# SPBC428.10 (Uncharacterized protein C428.10), Schizosaccharomyces pombe [O94358]

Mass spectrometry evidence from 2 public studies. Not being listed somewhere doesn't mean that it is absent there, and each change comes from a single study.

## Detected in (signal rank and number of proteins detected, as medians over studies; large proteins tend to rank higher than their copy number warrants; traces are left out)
cultured cells  no. 1900 of 3600 (1 study)

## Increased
phosphate-free medium for 4 h vs before starvation [Schizosaccharomyces pombe whole-cell lysates]: 1.8-fold
phosphate-free medium for 8 h vs before starvation [Schizosaccharomyces pombe whole-cell lysates]: 2.9-fold
phosphate-free medium for 12 h vs before starvation [Schizosaccharomyces pombe whole-cell lysates]: 3.5-fold
phosphate-free medium for 24 h vs before starvation [Schizosaccharomyces pombe whole-cell lysates]: 4.1-fold